## IRC22-2 – Increased recombination centers protein 22-2 in Candida albicans

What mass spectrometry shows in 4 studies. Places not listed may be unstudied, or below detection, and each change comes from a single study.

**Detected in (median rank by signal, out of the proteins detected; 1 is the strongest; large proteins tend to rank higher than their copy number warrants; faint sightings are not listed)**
cultured cells — no. 1700 of 4100 (2 studies, 1500 to 2000)
bone marrow-derived macrophages (Mus musculus with Candida albicans) — no. 5000 of 9300 (1 study)

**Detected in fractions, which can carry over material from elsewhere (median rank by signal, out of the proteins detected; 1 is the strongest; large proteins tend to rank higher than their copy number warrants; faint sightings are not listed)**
cultured cells, mitochondria — no. 360 of 2000 (1 study)

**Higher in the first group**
Candida albicans cells | 60 min copper stress vs before copper, wild type | 2.1-fold (n=2)

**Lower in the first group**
Candida albicans cells | 15 min copper stress vs before copper, wild type | quantified only in WT 0 min (n=3)